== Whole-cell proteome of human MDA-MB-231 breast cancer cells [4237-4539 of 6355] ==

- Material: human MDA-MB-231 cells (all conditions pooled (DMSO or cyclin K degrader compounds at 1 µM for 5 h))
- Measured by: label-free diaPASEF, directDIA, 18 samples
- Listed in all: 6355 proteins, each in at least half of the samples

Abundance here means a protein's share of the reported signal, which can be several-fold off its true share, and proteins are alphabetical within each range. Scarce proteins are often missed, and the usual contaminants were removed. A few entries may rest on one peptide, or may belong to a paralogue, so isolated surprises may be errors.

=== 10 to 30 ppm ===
Gene name,Protein name
ABCD1,ATP-binding cassette sub-family D member 1
ABHD16A,Phosphatidylserine lipase ABHD16A
ABI2,Abl interactor 2
ACTR6,Actin-related protein 6
ADPGK,ADP-dependent glucokinase
AFF4,AF4/FMR2 family member 4
AFG2B,ATPase family gene 2 protein homolog B
AGPAT1,1-acyl-sn-glycerol-3-phosphate acyltransferase alpha
AGRN,Agrin
AKAP12,A-kinase anchor protein 12
AKAP9,A-kinase anchor protein 9
ANKRD13A,Ankyrin repeat domain-containing protein 13A
ANKRD52,Serine/threonine-protein phosphatase 6 regulatory ankyrin repeat subunit C
AP4S1,AP-4 complex subunit sigma-1
APAF1,Apoptotic protease-activating factor 1
APOBEC3C,DNA dC->dU-editing enzyme APOBEC-3C
ARHGAP23,Rho GTPase-activating protein 23
ARID4B,AT-rich interactive domain-containing protein 4B
ARL2BP,ADP-ribosylation factor-like protein 2-binding protein
ATL2,Atlastin-2
AVL9,Late secretory pathway protein AVL9 homolog
BCL9L,B-cell CLL/lymphoma 9-like protein
BCS1L,Mitochondrial chaperone BCS1
BOLA3,BolA-like protein 3
BRD8,Bromodomain-containing protein 8
BRMS1L,Breast cancer metastasis-suppressor 1-like protein
C5orf24,UPF0461 protein C5orf24
C6orf120,UPF0669 protein C6orf120
CBLL1,E3 ubiquitin-protein ligase Hakai
CCDC82,Coiled-coil domain-containing protein 82
CCNL2,Cyclin-L2
CD276,CD276 antigen
CDC42EP3,Cdc42 effector protein 3
CDCA7L,Cell division cycle-associated 7-like protein
CDCA8,Borealin
CDK5RAP2,CDK5 regulatory subunit-associated protein 2
CFAP298,Cilia- and flagella-associated protein 298
CGAS,Cyclic GMP-AMP synthase
CHAF1B,Chromatin assembly factor 1 subunit B
CHCHD1,Small ribosomal subunit protein mS37
CHCHD4,Mitochondrial intermembrane space import and assembly protein 40
CHD8,Chromodomain-helicase-DNA-binding protein 8
CHID1,Chitinase domain-containing protein 1
CHST14,Carbohydrate sulfotransferase 14
CHTF18,Chromosome transmission fidelity protein 18 homolog
CIAO2A,Cytosolic iron-sulfur assembly component 2A
CINP,Cyclin-dependent kinase 2-interacting protein
CMC4,Cx9C motif-containing protein 4
CMTM6,CKLF-like MARVEL transmembrane domain-containing protein 6
COG6,Conserved oligomeric Golgi complex subunit 6
COG7,Conserved oligomeric Golgi complex subunit 7
COMMD1,COMM domain-containing protein 1
COMMD8,COMM domain-containing protein 8
CORO2A,Coronin-2A
COX17,Cytochrome c oxidase copper chaperone
CPEB4,Cytoplasmic polyadenylation element-binding protein 4
CPVL,Probable serine carboxypeptidase CPVL
CRAT,Carnitine O-acetyltransferase
CSNK1G3,Casein kinase I isoform gamma-3
CTU1,Cytoplasmic tRNA 2-thiolation protein 1
CWC22,Pre-mRNA-splicing factor CWC22 homolog
DERPC,Decreased expression in renal and prostate cancer protein
DGLUCY,"D-glutamate cyclase, mitochondrial"
DIS3L2,DIS3-like exonuclease 2
DMAP1,DNA methyltransferase 1-associated protein 1
DMBT1,Scavenger receptor cysteine-rich domain-containing protein DMBT1
DNASE2,Deoxyribonuclease-2-alpha
DOCK1,Dedicator of cytokinesis protein 1
DYNC2I2,Cytoplasmic dynein 2 intermediate chain 2
EAPP,E2F-associated phosphoprotein
EBAG9,Receptor-binding cancer antigen expressed on SiSo cells
EIF1AD,Probable RNA-binding protein EIF1AD
ELP2,Elongator complex protein 2
ELP6,Elongator complex protein 6
EVI2A,Protein EVI2A
FAHD2A,"Oxaloacetate tautomerase FAHD2A, mitochondrial"
FAM133B/FAM133A,Protein FAM133B
FASTKD2,"FAST kinase domain-containing protein 2, mitochondrial"
FAT1,Protocadherin Fat 1
FBXO30,F-box only protein 30
FCF1,rRNA-processing protein FCF1 homolog
FCGRT,IgG receptor FcRn large subunit p51
FMNL2,Formin-like protein 2
FMNL3,Formin-like protein 3
FNBP1L,Formin-binding protein 1-like
FOSB,Protein FosB
FSTL1,Follistatin-related protein 1
FYCO1,FYVE and coiled-coil domain-containing protein 1
GALNT1,Polypeptide N-acetylgalactosaminyltransferase 1
GALNT3,Polypeptide N-acetylgalactosaminyltransferase 3
GALNT5,Polypeptide N-acetylgalactosaminyltransferase 5
GCC2,GRIP and coiled-coil domain-containing protein 2
GGT5,Glutathione hydrolase 5 proenzyme
GLIPR1,Glioma pathogenesis-related protein 1
GLRX5,"Glutaredoxin-related protein 5, mitochondrial"
GOLGA7,Golgin subfamily A member 7
GPAA1,GPI-anchor transamidase component GPAA1
GPN3,GPN-loop GTPase 3
GPR89A/GPR89B,Golgi pH regulator A
H1-6,Histone H1t
HAUS4,HAUS augmin-like complex subunit 4
HAUS5,HAUS augmin-like complex subunit 5
HAUS8,HAUS augmin-like complex subunit 8
HEATR6,HEAT repeat-containing protein 6
HIP1,Huntingtin-interacting protein 1
HLA-DPA1,"HLA class II histocompatibility antigen, DP alpha 1 chain"
HLTF,Helicase-like transcription factor
HMGCL,"Hydroxymethylglutaryl-CoA lyase, mitochondrial"
HTT,Huntingtin
HUS1,Checkpoint protein HUS1
ID1,DNA-binding protein inhibitor ID-1
IL6ST,Interleukin-6 receptor subunit beta
INPP4A,Inositol polyphosphate-4-phosphatase type I A
INTS2,Integrator complex subunit 2
IQSEC2,IQ motif and SEC7 domain-containing protein 2
IVNS1ABP,Influenza virus NS1A-binding protein
KCTD10,BTB/POZ domain-containing adapter for CUL3-mediated RhoA degradation protein 3
KDM2A,Lysine-specific demethylase 2A
KMT2A,Histone-lysine N-methyltransferase 2A
KRTCAP2,Dolichyl-diphosphooligosaccharide--protein glycosyltransferase subunit KCP2
KTI12,Protein KTI12 homolog
LAGE3,EKC/KEOPS complex subunit LAGE3
LENG8,Leukocyte receptor cluster member 8
LPAR1,Lysophosphatidic acid receptor 1
LPIN2,Phosphatidate phosphatase LPIN2
MAFG,Transcription factor MafG
MAGOH,Protein mago nashi homolog
MAN1B1,"Endoplasmic reticulum mannosyl-oligosaccharide 1,2-alpha-mannosidase"
MAPK9,Mitogen-activated protein kinase 9
MAPKAPK5,MAP kinase-activated protein kinase 5
MARF1,Meiosis regulator and mRNA stability factor 1
MCM3AP,Germinal-center associated nuclear protein
ME3,"NADP-dependent malic enzyme, mitochondrial"
MED23,Mediator of RNA polymerase II transcription subunit 23
MED24,Mediator of RNA polymerase II transcription subunit 24
MED25,Mediator of RNA polymerase II transcription subunit 25
MED28,Mediator of RNA polymerase II transcription subunit 28
MEF2D,Myocyte-specific enhancer factor 2D
MET,Hepatocyte growth factor receptor
METTL16,RNA N(6)-adenosine-methyltransferase METTL16
METTL26,Methyltransferase-like 26
METTL5,rRNA N(6)-adenosine-methyltransferase METTL5
MFSD1,Lysosomal dipeptide transporter MFSD1
Mgu,Uroporphyrinogen-III synthase
MICOS13,MICOS complex subunit MIC13
MINDY3,Ubiquitin carboxyl-terminal hydrolase MINDY-3
MLKL,Mixed lineage kinase domain-like protein
MLLT1,Protein ENL
MMUT,"Methylmalonyl-CoA mutase, mitochondrial"
MOCOS,Molybdenum cofactor sulfurase
MRPL18,Large ribosomal subunit protein uL18m
MRPL21,Large ribosomal subunit protein bL21m
MRPL34,Large ribosomal subunit protein bL34m
MRPL42,Large ribosomal subunit protein mL42
MRPS18A,Large ribosomal subunit protein mL66
MRPS26,Small ribosomal subunit protein mS26
MRPS5,Small ribosomal subunit protein uS5m
MTMR12,Myotubularin-related protein 12
MTX3,Metaxin-3
MYD88,Myeloid differentiation primary response protein MyD88
NAA40,N-alpha-acetyltransferase 40
NANP,N-acylneuraminate-9-phosphatase
NBR1,Next to BRCA1 gene 1 protein
NCAPH2,Condensin-2 complex subunit H2
NDEL1,Nuclear distribution protein nudE-like 1
NDUFS6,"NADH dehydrogenase [ubiquinone] iron-sulfur protein 6, mitochondrial"
NENF,Neudesin
NFATC2,"Nuclear factor of activated T-cells, cytoplasmic 2"
NFRKB,Nuclear factor related to kappa-B-binding protein
NFXL1,NF-X1-type zinc finger protein NFXL1
NGLY1,Peptide-N(4)-(N-acetyl-beta-glucosaminyl)asparagine amidase
NIPSNAP1,Protein NipSnap homolog 1
NIPSNAP2,Protein NipSnap homolog 2
NRBF2,Nuclear receptor-binding factor 2
NSMCE4A,Non-structural maintenance of chromosomes element 4 homolog A
NUDT15,Nucleotide triphosphate diphosphatase NUDT15
NVL,Nuclear valosin-containing protein-like
OCC1,Overexpressed in colon carcinoma 1 protein
ODR4,Protein odr-4 homolog
OR4K13,Olfactory receptor 4K13
OXA1L,Mitochondrial inner membrane protein OXA1L
OXCT1,"Succinyl-CoA:3-ketoacid coenzyme A transferase 1, mitochondrial"
PABPC1L,Polyadenylate-binding protein 1-like
PCBD2,Pterin-4-alpha-carbinolamine dehydratase 2
PCBP4,Poly(rC)-binding protein 4
PDLIM2,PDZ and LIM domain protein 2
PEX19,Peroxisomal biogenesis factor 19
PIGK,GPI-anchor transamidase
PIGS,GPI-anchor transamidase component PIGS
PIP4P1,"Type 1 phosphatidylinositol 4,5-bisphosphate 4-phosphatase"
PKP3,Plakophilin-3
PLEKHF1,Pleckstrin homology domain-containing family F member 1
PLEKHF2,Pleckstrin homology domain-containing family F member 2
PNMA2,Paraneoplastic antigen Ma2
POC1A,POC1 centriolar protein homolog A
POP7,Ribonuclease P protein subunit p20
PPP3R1,Calcineurin subunit B type 1
PREB,Guanine nucleotide-exchange factor SEC12
PREPL,Prolyl endopeptidase-like
PRMT7,Protein arginine N-methyltransferase 7
PRORP,Mitochondrial ribonuclease P catalytic subunit
PSMG4,Proteasome assembly chaperone 4
PUS7L,Pseudouridylate synthase PUS7L
QSER1,Glutamine and serine-rich protein 1
RAB12,Ras-related protein Rab-12
RAB33B,Ras-related protein Rab-33B
RAB3D,Ras-related protein Rab-3D
RABL3,Rab-like protein 3
RACGAP1,Rac GTPase-activating protein 1
RAD51,DNA repair protein RAD51 homolog 1
RAF1,RAF proto-oncogene serine/threonine-protein kinase
RALBP1,RalA-binding protein 1
RBKS,Ribokinase
RBM24/RBM38,RNA-binding protein 24
RBM33,RNA-binding protein 33
RDH14,Retinol dehydrogenase 14
RELB,Transcription factor RelB
RICTOR,Rapamycin-insensitive companion of mTOR
RILPL2,RILP-like protein 2
RIN2,Ras and Rab interactor 2
RMI2,RecQ-mediated genome instability protein 2
ROR1,Inactive tyrosine-protein kinase transmembrane receptor ROR1
RPP40,Ribonuclease P protein subunit p40
RPS6KA1,Ribosomal protein S6 kinase alpha-1
RPS6KA5,Ribosomal protein S6 kinase alpha-5
RPTOR,Regulatory-associated protein of mTOR
RPUSD2,Pseudouridylate synthase RPUSD2
RUNX1,Runt-related transcription factor 1
SAMD4B,Protein Smaug homolog 2
SAP30,Histone deacetylase complex subunit SAP30
SARS2,"Serine--tRNA ligase, mitochondrial"
SCD5,Stearoyl-CoA desaturase 5
SETDB1,Histone-lysine N-methyltransferase SETDB1
SGPP1,Sphingosine-1-phosphate phosphatase 1
SGTB,Small glutamine-rich tetratricopeptide repeat-containing protein beta
SH3RF3,E3 ubiquitin-protein ligase SH3RF3
SIRT1,NAD-dependent protein deacetylase sirtuin-1
SLC27A4,Long-chain fatty acid transport protein 4
SLC35F2,Solute carrier family 35 member F2
SLC39A14,Metal cation symporter ZIP14
SMAD1,Mothers against decapentaplegic homolog 1
SMARCAD1,SWI/SNF-related matrix-associated actin-dependent regulator of chromatin subfamily A containing DEAD/H box 1
SMARCD3,SWI/SNF-related matrix-associated actin-dependent regulator of chromatin subfamily D member 3
SNIP1,Smad nuclear-interacting protein 1
SORT1,Sortilin
SPDL1,Protein Spindly
SPRYD7,SPRY domain-containing protein 7
STX10,Syntaxin-10
STX16,Syntaxin-16
STX18,Syntaxin-18
STX6,Syntaxin-6
SUN2,SUN domain-containing protein 2
SURF6,Surfeit locus protein 6
TAF8,Transcription initiation factor TFIID subunit 8
TANC2,Protein TANC2
TDRD7,Tudor domain-containing protein 7
TELO2,Telomere length regulation protein TEL2 homolog
TGOLN2,Trans-Golgi network integral membrane protein 2
THEM6,Protein THEM6
TIMM22,Mitochondrial import inner membrane translocase subunit Tim22
TMBIM6,Bax inhibitor 1
TMEM87B,Transmembrane protein 87B
TOR4A,Torsin-4A
TRAPPC12,Trafficking protein particle complex subunit 12
TRAPPC6B,Trafficking protein particle complex subunit 6B
TRIM21,E3 ubiquitin-protein ligase TRIM21
TRIM44,Tripartite motif-containing protein 44
TSPAN31,Tetraspanin-31
TSPO,Translocator protein
TTC17,Tetratricopeptide repeat protein 17
TTI2,TELO2-interacting protein 2
TTL,Tubulin--tyrosine ligase
TUBGCP4,Gamma-tubulin complex component 4
TWSG1,Twisted gastrulation protein homolog 1
UBE2D1/UBE2D4,Ubiquitin-conjugating enzyme E2 D1
UBE2F,NEDD8-conjugating enzyme UBE2F
UBE2J2,Ubiquitin-conjugating enzyme E2 J2
UBXN6,UBX domain-containing protein 6
UCKL1,Uridine-cytidine kinase-like 1
USP22,Ubiquitin carboxyl-terminal hydrolase 22
USP48,Ubiquitin carboxyl-terminal hydrolase 48
VANGL1,Vang-like protein 1
VIRMA,Protein virilizer homolog
VMA22,Vacuolar ATPase assembly protein VMA22
VPS35L,VPS35 endosomal protein-sorting factor-like
VPS37C,Vacuolar protein sorting-associated protein 37C
VPS72,Vacuolar protein sorting-associated protein 72 homolog
VTI1B,Vesicle transport through interaction with t-SNAREs homolog 1B
WASHC5,WASH complex subunit 5
WDR19,WD repeat-containing protein 19
WDR20,WD repeat-containing protein 20
WDR37,WD repeat-containing protein 37
WDR76,WD repeat-containing protein 76
WDR89,WD repeat-containing protein 89
WIPI2,WD repeat domain phosphoinositide-interacting protein 2
YIPF6,Protein YIPF6
YPEL5,Protein yippee-like 5
ZC3H13,Zinc finger CCCH domain-containing protein 13
ZFAND5,AN1-type zinc finger protein 5
ZHX3,Zinc fingers and homeoboxes protein 3
ZMIZ1,Zinc finger MIZ domain-containing protein 1
ZNF217,Zinc finger protein 217
ZNG1F/ZNG1C/ZNG1E/…,Zinc-regulated GTPase metalloprotein activator 1F